Title: V5IH29 Putative dosage compensation complex subunit mle, Ixodes ricinus

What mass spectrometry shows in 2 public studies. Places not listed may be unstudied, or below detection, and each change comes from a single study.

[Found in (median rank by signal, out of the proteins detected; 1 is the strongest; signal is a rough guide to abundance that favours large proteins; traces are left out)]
hemocytes | #25 of 220 (1 study)
midgut | #550 of 1100 (1 study)

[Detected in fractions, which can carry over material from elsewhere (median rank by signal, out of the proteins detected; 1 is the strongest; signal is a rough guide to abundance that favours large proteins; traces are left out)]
hemolymph plasma, blood plasma | #55 of 310 (1 study)

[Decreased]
midgut of adult female Ixodes ricinus ticks | 5 days of feeding vs unfed | quantified only in Unfed (n=3)